Title: Vinexin (sorbs3), Danio rerio

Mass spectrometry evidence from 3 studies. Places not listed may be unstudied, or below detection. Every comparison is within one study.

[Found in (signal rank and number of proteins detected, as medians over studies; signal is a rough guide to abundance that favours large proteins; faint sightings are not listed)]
  PAC2 cells | #3200 of 6400 (1 study)
  embryo | #4500 of 7700 (1 study)
  larval trunk | #4500 of 6800 (1 study)

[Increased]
  zebrafish PAC2 embryonic cell line cultured cells; day 14 (stationary phase) vs day 8 (exponential phase): 1.7× (n=4)
  zebrafish PAC2 embryonic cell line cultured cells; day 28 (late stationary phase) vs day 4 (early exponential phase): 2.1× (n=3)
  zebrafish PAC2 embryonic cell line cultured cells; day 18 (early stationary phase) vs day 7 (mid-exponential phase): 2.2× (n=3)